PPHLN1 – Periphilin 1 in Sus scrofa

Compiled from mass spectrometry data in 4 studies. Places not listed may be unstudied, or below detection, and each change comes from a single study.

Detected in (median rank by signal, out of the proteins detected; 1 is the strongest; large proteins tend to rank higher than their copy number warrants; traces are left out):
granulosa cells; rank 1700 of 4300 (1 study)
pancreatic ductal organoids; rank 3500 of 8300 (1 study)
pancreas; rank 3900 of 6500 (2 studies, 3700 to 4000)